## nmnat1, Nicotinamide-nucleotide adenylyltransferase, Danio rerio

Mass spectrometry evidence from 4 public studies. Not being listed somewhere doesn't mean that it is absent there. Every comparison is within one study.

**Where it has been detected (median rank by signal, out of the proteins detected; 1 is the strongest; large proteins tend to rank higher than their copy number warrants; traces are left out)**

liver	no. 1100 of 5200 (1 study)
sperm	no. 2100 of 4700 (1 study)
PAC2 cells	no. 3500 of 6400 (1 study)
larval trunk	no. 3700 of 5700 (1 study)